# SERPINA3-8 – Serpin A3-8, Bos taurus [A6QPQ2]

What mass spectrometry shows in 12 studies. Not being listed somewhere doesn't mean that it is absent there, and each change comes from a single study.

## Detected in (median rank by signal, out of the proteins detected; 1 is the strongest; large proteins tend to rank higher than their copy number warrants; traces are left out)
- blood serum: no. 47 of 400 (1 study)
- blood plasma: no. 82 of 220 (2 studies, 73 to 92)
- testis: no. 550 of 4400 (1 study)
- vitreous humor: no. 500 of 1200 (1 study)
- submandibular gland: no. 1000 of 3100 (1 study)
- cumulus cells: no. 1400 of 2100 (1 study)
- anterior pituitary: no. 2400 of 3800 (1 study)
- arcuate nucleus: no. 2900 of 4300 (1 study)
- kidney: no. 3700 of 5200 (1 study)

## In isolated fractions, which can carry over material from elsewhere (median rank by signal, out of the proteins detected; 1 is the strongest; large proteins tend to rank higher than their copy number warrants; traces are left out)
- fetal bovine serum, small extracellular vesicles: no. 130 of 800 (1 study)

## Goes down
- corpus luteum of German Fleckvieh dairy cows; estrous cycle day 8-12 vs day 5-7: 2x (n=8)
- small extracellular vesicles isolated by ultracentrifugation from foetal bovine serum; heat inactivation after EV depletion vs no heat inactivation: 3.3x (n=3)
- small extracellular vesicles isolated by ultracentrifugation from foetal bovine serum; heat inactivation after EV depletion vs heat inactivation before EV depletion: 5.1x (n=3)